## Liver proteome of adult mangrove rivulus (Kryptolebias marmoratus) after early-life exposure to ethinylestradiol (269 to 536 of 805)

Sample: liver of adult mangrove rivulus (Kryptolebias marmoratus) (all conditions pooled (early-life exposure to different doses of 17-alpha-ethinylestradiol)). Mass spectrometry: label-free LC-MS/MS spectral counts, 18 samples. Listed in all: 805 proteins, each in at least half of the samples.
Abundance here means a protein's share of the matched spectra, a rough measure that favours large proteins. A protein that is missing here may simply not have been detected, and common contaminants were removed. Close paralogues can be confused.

myosin light polypeptide 6-like (XP_017286447.1) — 0.088%
prohibitin (XP_017284956.1) — 0.085%
succinyl-CoA ligase (XP_017261157.1) — 0.085%
thioredoxin (XP_017288669.1) — 0.085%
60S ribosomal protein L19 (XP_017290262.1) — 0.084%
histone H1.0-B (XP_017274044.1) — 0.084%
UDP-glucose 6-dehydrogenase (XP_017267192.1) — 0.083%
60S ribosomal protein L3 (XP_017274998.1) — 0.082%, detected in 17 of 18
calnexin-like isoform X1 (XP_017297174.1) — 0.081%
60S ribosomal protein L31, partial (XP_017285541.1) — 0.081%
neuroligin-1-like (XP_017278489.1) — 0.081%
XP_017286744.1 — 0.08%
60S ribosomal protein L38 (XP_017290370.1) — 0.08%
XP_017272163.1 — 0.079%
zona pellucida sperm-binding protein 4-like (XP_017278473.1) — 0.078%, detected in 17 of 18
alcohol dehydrogenase 1-like (XP_017281681.1) — 0.078%
60S ribosomal protein L9 (XP_017284504.1) — 0.078%
dimethylaniline monooxygenase (XP_017284216.1) — 0.078%
arginase-1-like (XP_017294019.1) — 0.077%
XP_017296409.1 — 0.077%
14-3-3 protein beta/alpha-A (XP_017284717.1) — 0.077%
proteasome subunit alpha type-1 (XP_017292292.1) — 0.077%
calumenin-B (XP_017261036.1) — 0.077%
cytochrome c oxidase subunit 5A, mitochondrial (XP_017284165.1) — 0.077%
glutathione S-transferase kappa 1 (XP_017270957.1) — 0.077%
40S ribosomal protein S6 (XP_017264079.1) — 0.077%, detected in 17 of 18
mammalian ependymin-related protein 1 (XP_017289050.1) — 0.075%
pterin-4-alpha-carbinolamine dehydratase isoform X1 (XP_017279776.1) — 0.075%
40S ribosomal protein S15a (XP_017272356.1) — 0.074%
40S ribosomal protein S10 (XP_017264089.1) — 0.073%
XP_017268342.1 — 0.072%
beta-ureidopropionase (XP_017270200.1) — 0.071%
pyruvate dehydrogenase E1 component subunit beta, mitochondrial (XP_017284696.1) — 0.071%
profilin-2-like isoform X1 (XP_017268987.1) — 0.07%
dihydropyrimidine dehydrogenase (XP_017277820.1) — 0.07%
cytochrome c oxidase subunit 4 isoform 1, mitochondrial (XP_017260642.1) — 0.069%
XP_017265085.1 — 0.069%
peroxiredoxin-5, mitochondrial (XP_017268150.1) — 0.068%
succinate dehydrogenase [ubiquinone] flavoprotein subunit, mitochondrial (XP_017265499.1) — 0.068%
cytochrome b-c1 complex subunit Rieske, mitochondrial (XP_017275086.1) — 0.068%
microsomal triglyceride transfer protein large subunit (XP_017264545.1) — 0.067%
mitochondrial 10-formyltetrahydrofolate dehydrogenase, partial (XP_017259467.1) — 0.067%
2-amino-3-ketobutyrate coenzyme A ligase, mitochondrial (XP_017272031.1) — 0.067%
60S ribosomal protein L27a, partial (XP_017260521.1) — 0.067%
Y-box-binding protein 2 (XP_017297278.1) — 0.067%
ribonuclease UK114 isoform X2 (XP_017268623.1) — 0.066%
phenazine biosynthesis-like domain-containing protein (XP_017274120.1) — 0.066%
ubiquitin-40S ribosomal protein S27a (XP_017289177.1) — 0.066%
complement C3-like, partial (XP_017259705.1) — 0.066%
40S ribosomal protein S15 (XP_017286827.1) — 0.065%
cofilin-1 (XP_017263871.1) — 0.065%
hemoglobin subunit beta-1-like (XP_017273738.1) — 0.065%
XP_017292743.1 — 0.065%
succinate dehydrogenase [ubiquinone] iron-sulfur subunit, mitochondrial-like (XP_017271505.1) — 0.064%
protein transport protein Sec61 subunit beta (XP_017280547.1) — 0.064%
stress-induced-phosphoprotein 1 (XP_017267961.1) — 0.064%
FK506-binding protein 1-like (XP_017266276.1) — 0.064%
fructose-bisphosphate aldolase C (XP_017273662.1) — 0.064%
calreticulin-like (XP_017262346.1) — 0.063%
phosphoethanolamine N-methyltransferase 3-like (XP_017289818.1) — 0.062%
heterogeneous nuclear ribonucleoprotein A0-like (XP_017273012.1) — 0.061%
fish-egg lectin-like (XP_017287034.1) — 0.061%
acetyl-CoA acetyltransferase, cytosolic (XP_017267533.1) — 0.061%
NADH dehydrogenase [ubiquinone] 1 alpha subcomplex subunit 7 (XP_017268886.1) — 0.061%
XP_017273172.1 — 0.061%
peroxiredoxin-1 (XP_017275646.1) — 0.061%
3-hydroxyacyl-CoA dehydrogenase type-2 isoform X1 (XP_017262333.1) — 0.061%
kynureninase (XP_017287268.1) — 0.061%
proteasome subunit alpha type-5 (XP_017290085.1) — 0.061%
XP_017266533.1 — 0.061%
60S ribosomal protein L7 (XP_017262292.1) — 0.061%, detected in 14 of 18
40S ribosomal protein S17-like (XP_017269682.1) — 0.06%
high mobility group nucleosome-binding domain-containing protein 5 (XP_017275280.1) — 0.06%
XP_017268528.1 — 0.059%
alpha-actinin-4 isoform X1 (XP_017292872.1) — 0.058%
serine--pyruvate aminotransferase, mitochondrial-like (XP_017280650.1) — 0.058%
dolichyl-diphosphooligosaccharide--protein glycosyltransferase subunit 2 (XP_017296626.1) — 0.058%
aminoacyl tRNA synthase complex-interacting multifunctional protein 1 (XP_017261846.1) — 0.058%
XP_017294755.1 — 0.057%
XP_017273760.1 — 0.057%
XP_017276108.1 — 0.057%
glucose-6-phosphate isomerase-like, partial (XP_017259474.1) — 0.056%
XP_017275897.1 — 0.056%
dnaJ homolog subfamily B member 11 (XP_017276586.1) — 0.056%
apolipoprotein B-100-like (XP_017267356.1) — 0.056%, detected in 11 of 18
NHP2-like protein 1 (XP_017273854.1) — 0.055%
peroxisomal acyl-coenzyme A oxidase 1 isoform X2 (XP_017293249.1) — 0.055%
apolipoprotein C-I (XP_017270782.1) — 0.055%
3-ketoacyl-CoA thiolase, peroxisomal (XP_017297684.1) — 0.055%
ribonuclease UK114-like isoform X2 (XP_017275719.1) — 0.054%
tricarboxylate transport protein, mitochondrial isoform X1 (XP_017290547.1) — 0.053%
60S ribosomal protein L26-like 1 (XP_017288509.1) — 0.053%, detected in 17 of 18
ketimine reductase mu-crystallin (XP_017273897.1) — 0.053%
cytochrome c oxidase subunit 7A-related protein, mitochondrial (XP_017290139.1) — 0.052%
cytochrome c oxidase subunit II (mitochondrion) (NP_510972.1) — 0.052%
glutathione S-transferase A-like (XP_017275465.1) — 0.052%
S-formylglutathione hydrolase isoform X2 (XP_017291746.1) — 0.052%
monoacylglycerol lipase ABHD12-like (XP_017259541.1) — 0.052%
ganglioside GM2 activator (XP_017293538.1) — 0.052%
MICOS complex subunit MIC60 (XP_017278630.1) — 0.052%
UMP-CMP kinase (XP_017292846.1) — 0.051%
60S ribosomal protein L35 (XP_017288445.1) — 0.051%
poly(rC)-binding protein 2 isoform X4 (XP_017264198.1) — 0.051%
XP_017282365.1 — 0.051%
glutaryl-CoA dehydrogenase, mitochondrial (XP_017271996.1) — 0.051%
ATP synthase subunit gamma, mitochondrial isoform X1 (XP_017266960.1) — 0.051%
serine--tRNA ligase, cytoplasmic (XP_017266660.1) — 0.051%
nuclear protein 1 (XP_017293790.1) — 0.051%
hemoglobin subunit alpha-like (XP_017274017.1) — 0.051%
XP_017281162.1 — 0.05%
peroxisomal 2,4-dienoyl-CoA reductase isoform X1 (XP_017274009.1) — 0.05%
2-oxoisovalerate dehydrogenase subunit alpha, mitochondrial (XP_017293263.1) — 0.05%
XP_017290663.1 — 0.05%
cytochrome c oxidase subunit 6C-1 (XP_017286958.1) — 0.049%
XP_017294305.1 — 0.049%
60S ribosomal protein L22 isoform X2 (XP_017296464.1) — 0.049%
superoxide dismutase (XP_017267252.1) — 0.048%
carbonyl reductase (XP_017296268.1) — 0.048%
ATP-citrate synthase (XP_017284901.1) — 0.048%, detected in 14 of 18
cystathionine beta-synthase-like (XP_017287092.1) — 0.047%, detected in 16 of 18
dehydrogenase/reductase SDR family member 4-like (XP_017288641.1) — 0.047%
14-3-3 protein beta/alpha-1 (XP_017264825.1) — 0.047%
prohibitin-2-like, partial (XP_017260474.1) — 0.047%
trypsin-2-like (XP_017271014.1) — 0.047%, detected in 12 of 18
uncharacterized protein LOC108247579 isoform X1 (XP_017291317.1) — 0.047%
XP_017276516.1 — 0.046%
myotrophin (XP_017267148.1) — 0.046%
glycine N-methyltransferase (XP_017290308.1) — 0.045%
apolipoprotein A-IV-like (XP_017295756.1) — 0.045%
hydroxyacyl-coenzyme A dehydrogenase, mitochondrial (XP_017270976.1) — 0.045%
ubiquitin-conjugating enzyme E2 variant 2 (XP_017281580.1) — 0.044%
T-complex protein 1 subunit beta (XP_017295855.1) — 0.044%
cathepsin L1-like (XP_017288595.1) — 0.044%
2-amino-3-carboxymuconate-6-semialdehyde decarboxylase (XP_017276128.1) — 0.044%, detected in 17 of 18
cytochrome b-c1 complex subunit 7 (XP_017282194.1) — 0.044%
lysozyme C-like (XP_017296645.1) — 0.044%
brain acid soluble protein 1 isoform X1 (XP_017289074.1) — 0.044%
alcohol dehydrogenase (XP_017269281.1) — 0.044%
oxygen-dependent coproporphyrinogen-III oxidase, mitochondrial (XP_017262546.1) — 0.043%
phytanoyl-CoA dioxygenase, peroxisomal (XP_017294058.1) — 0.043%
XP_017270675.1 — 0.042%
mitochondrial import inner membrane translocase subunit Tim13 (XP_017262586.1) — 0.042%
XP_017259713.1 — 0.042%
peroxisomal bifunctional enzyme (XP_017280055.1) — 0.041%
XP_017264785.1 — 0.041%
glycogen [starch] synthase, liver (XP_017281758.1) — 0.04%, detected in 17 of 18
allantoinase, mitochondrial-like (XP_017280655.1) — 0.04%
sodium/potassium-transporting ATPase subunit alpha-1 (XP_017282391.1) — 0.04%, detected in 15 of 18
transaldolase (XP_017269663.1) — 0.04%, detected in 15 of 18
peptidyl-prolyl cis-trans isomerase F, mitochondrial (XP_017293439.1) — 0.04%
ATP synthase subunit epsilon, mitochondrial (XP_017273128.1) — 0.04%
XP_017280557.1 — 0.039%, detected in 17 of 18
prothymosin alpha-B-like (XP_017259252.1) — 0.039%
40S ribosomal protein S26 (XP_017271321.1) — 0.039%
translocon-associated protein subunit delta (XP_017286377.1) — 0.039%
serpin A3-5-like (XP_017272802.1) — 0.039%, detected in 17 of 18
2,4-dienoyl-CoA reductase, mitochondrial (XP_017259513.1) — 0.039%
40S ribosomal protein S23 (XP_017286917.1) — 0.039%
40S ribosomal protein S9 (XP_017271057.1) — 0.038%, detected in 17 of 18
putative hydroxypyruvate isomerase (XP_017291183.1) — 0.037%
phospholipid hydroperoxide glutathione peroxidase, mitochondrial-like (XP_017277611.1) — 0.037%
NAD(P) transhydrogenase, mitochondrial-like (XP_017266138.1) — 0.037%
XP_017259796.1 — 0.036%
XP_017267379.1 — 0.036%, detected in 15 of 18
dnaJ homolog subfamily C member 3 (XP_017278080.1) — 0.036%
carbonyl reductase (XP_017296259.1) — 0.036%
XP_017268136.1 — 0.036%
myeloid-derived growth factor (XP_017262579.1) — 0.036%
macrophage migration inhibitory factor (XP_017283750.1) — 0.036%
peroxisomal sarcosine oxidase (XP_017287680.1) — 0.036%
putative 2-oxo-4-hydroxy-4-carboxy-5-ureidoimidazoline decarboxylase (XP_017261880.1) — 0.036%
protein AMBP-like (XP_017265903.1) — 0.035%, detected in 17 of 18
ras GTPase-activating-like protein IQGAP2 (XP_017269354.1) — 0.035%, detected in 16 of 18
calcium-regulated heat-stable protein 1-like (XP_017294576.1) — 0.035%
hypoxanthine-guanine phosphoribosyltransferase (XP_017275151.1) — 0.035%, detected in 17 of 18
NADH dehydrogenase [ubiquinone] 1 alpha subcomplex subunit 12 (XP_017267008.1) — 0.035%
LOW QUALITY PROTEIN: protein ERGIC-53 (XP_017262978.1) — 0.035%
fatty aldehyde dehydrogenase-like (XP_017276737.1) — 0.035%
phosphatidylethanolamine-binding protein 1 (XP_017283278.1) — 0.035%, detected in 17 of 18
5-oxoprolinase (XP_017283946.1) — 0.035%, detected in 17 of 18
dolichyl-diphosphooligosaccharide--protein glycosyltransferase 48 kDa subunit (XP_017266711.1) — 0.034%
ATP synthase subunit delta, mitochondrial (XP_017262604.1) — 0.034%
60S acidic ribosomal protein P1 (XP_017276423.1) — 0.034%
perilipin-2-like (XP_017269824.1) — 0.034%
NADH dehydrogenase [ubiquinone] flavoprotein 1, mitochondrial (XP_017274875.1) — 0.034%
serine/arginine-rich splicing factor 1 (XP_017290784.1) — 0.034%, detected in 17 of 18
annexin A4 (XP_017265922.1) — 0.034%
6-phosphogluconate dehydrogenase, decarboxylating (XP_017273260.1) — 0.033%
histone H1-like (XP_017288577.1) — 0.033%
XP_017292573.1 — 0.033%
60S ribosomal protein L36a (XP_017263916.1) — 0.033%, detected in 16 of 18
aconitate hydratase, mitochondrial-like, partial (XP_017260543.1) — 0.033%
kynurenine 3-monooxygenase (XP_017290560.1) — 0.033%
CDGSH iron-sulfur domain-containing protein 1 (XP_017275181.1) — 0.033%
cytochrome c iso-1/iso-2 (XP_017283643.1) — 0.033%
40S ribosomal protein S7, partial (XP_017293748.1) — 0.032%
F-actin-capping protein subunit beta isoform X1 (XP_017271476.1) — 0.032%
XP_017288744.1 — 0.032%, detected in 13 of 18
XP_017282014.1 — 0.031%, detected in 17 of 18
metallothionein (XP_017274412.1) — 0.031%, detected in 15 of 18
pyruvate dehydrogenase E1 component subunit alpha, mitochondrial-like (XP_017273644.1) — 0.031%
sorbitol dehydrogenase (XP_017296411.1) — 0.031%
NADH dehydrogenase [ubiquinone] 1 alpha subcomplex subunit 5 (XP_017293705.1) — 0.031%
kininogen-1-like (XP_017284608.1) — 0.03%, detected in 17 of 18
3-mercaptopyruvate sulfurtransferase-like (XP_017272202.1) — 0.03%, detected in 17 of 18
complement component 1 Q subcomponent-binding protein, mitochondrial (XP_017267992.1) — 0.03%, detected in 17 of 18
proteasome subunit alpha type-7 (XP_017277875.1) — 0.03%
XP_017276874.1 — 0.03%
SEC14-like protein 2 (XP_017287728.1) — 0.03%
NADH dehydrogenase [ubiquinone] iron-sulfur protein 8, mitochondrial (XP_017296983.1) — 0.03%
aconitate hydratase, mitochondrial-like (XP_017271581.1) — 0.03%
3-hydroxyisobutyrate dehydrogenase, mitochondrial-like (XP_017281898.1) — 0.03%, detected in 16 of 18
adenylyl cyclase-associated protein 1 (XP_017294557.1) — 0.029%
proteasome subunit alpha type-2 (XP_017265301.1) — 0.029%
antithrombin-III (XP_017293074.1) — 0.029%, detected in 16 of 18
eukaryotic translation initiation factor 3 subunit G (XP_017284790.1) — 0.029%
serine/arginine-rich splicing factor 5 (XP_017273028.1) — 0.029%
5-formyltetrahydrofolate cyclo-ligase (XP_017295743.1) — 0.029%, detected in 16 of 18
ribosome-binding protein 1 isoform X4 (XP_017268539.1) — 0.028%, detected in 16 of 18
XP_017272131.1 — 0.028%, detected in 17 of 18
3'(2'),5'-bisphosphate nucleotidase 1 (XP_017267491.1) — 0.028%
LIM and SH3 domain protein 1 (XP_017274920.1) — 0.027%
ATPase inhibitor B, mitochondrial-like (XP_017267110.1) — 0.027%
bifunctional 3'-phosphoadenosine 5'-phosphosulfate synthase 2-like (XP_017288135.1) — 0.027%, detected in 12 of 18
NADH dehydrogenase [ubiquinone] flavoprotein 2, mitochondrial (XP_017266650.1) — 0.027%
XP_017263522.1 — 0.027%, detected in 17 of 18
14 kDa phosphohistidine phosphatase-like (XP_017262427.1) — 0.027%
60S ribosomal protein L15 (XP_017294632.1) — 0.026%, detected in 16 of 18
uncharacterized protein LOC108234508 (XP_017269215.1) — 0.026%, detected in 17 of 18
NADH dehydrogenase [ubiquinone] 1 alpha subcomplex subunit 9, mitochondrial (XP_017274390.1) — 0.026%
group XIIB secretory phospholipase A2-like protein (XP_017292344.1) — 0.026%
aspartate--tRNA ligase, cytoplasmic (XP_017276239.1) — 0.026%, detected in 17 of 18
ubiquitin-like protein fubi and ribosomal protein S30 (XP_017264509.1) — 0.026%
non-histone chromosomal protein HMG-14A-like (XP_017275560.1) — 0.026%, detected in 17 of 18
serine/arginine-rich splicing factor 3 (XP_017271510.1) — 0.025%
XP_017293914.1 — 0.025%
XP_017293545.1 — 0.025%, detected in 17 of 18
vitellogenin-like (XP_017268868.1) — 0.025%, detected in 14 of 18
XP_017280068.1 — 0.025%, detected in 17 of 18
alpha-2-macroglobulin receptor-associated protein (XP_017272494.1) — 0.025%, detected in 16 of 18
acidic amino acid decarboxylase GADL1-like (XP_017291593.1) — 0.025%
thioredoxin domain-containing protein 12 (XP_017266564.1) — 0.025%, detected in 17 of 18
XP_017289729.1 — 0.025%
phosphoglycerate mutase 1 (XP_017291889.1) — 0.025%, detected in 17 of 18
erlin-1 (XP_017268334.1) — 0.025%, detected in 15 of 18
starch-binding domain-containing protein 1 (XP_017266255.1) — 0.024%, detected in 14 of 18
sulfotransferase family cytosolic 2B member 1-like (XP_017271691.1) — 0.024%
cysteine-rich with EGF-like domain protein 2 (XP_017280293.1) — 0.024%
isovaleryl-CoA dehydrogenase, mitochondrial (XP_017265512.1) — 0.024%, detected in 17 of 18
tyrosine aminotransferase (XP_017274502.1) — 0.024%
XP_017263247.1 — 0.024%, detected in 17 of 18
alpha-2-HS-glycoprotein-like (XP_017275653.1) — 0.023%
NADH dehydrogenase [ubiquinone] 1 alpha subcomplex subunit 10, mitochondrial (XP_017265613.1) — 0.023%, detected in 15 of 18
XP_017270633.1 — 0.023%, detected in 17 of 18
MICOS complex subunit MIC13 (XP_017262865.1) — 0.023%
grpE protein homolog 1, mitochondrial (XP_017277546.1) — 0.023%, detected in 15 of 18
ATP synthase subunit f, mitochondrial (XP_017272265.1) — 0.023%
cytochrome c1, heme protein, mitochondrial (XP_017289231.1) — 0.023%, detected in 16 of 18
crystallin J1A-like (XP_017276293.1) — 0.023%, detected in 15 of 18
flotillin-1-like (XP_017270917.1) — 0.023%, detected in 15 of 18
tetratricopeptide repeat protein 36 (XP_017271768.1) — 0.023%, detected in 16 of 18
cytochrome c oxidase subunit 4 isoform 2, mitochondrial-like (XP_017288961.1) — 0.023%
fibrinogen alpha chain isoform X1 (XP_017292488.1) — 0.023%, detected in 15 of 18
fibrinogen gamma chain (XP_017262099.1) — 0.022%, detected in 16 of 18
sideroflexin-1 (XP_017279704.1) — 0.022%
dnaJ homolog subfamily A member 2 (XP_017261611.1) — 0.022%, detected in 16 of 18
60S ribosomal protein L22-like 1 (XP_017294487.1) — 0.022%
26S protease regulatory subunit 6A (XP_017274277.1) — 0.022%, detected in 17 of 18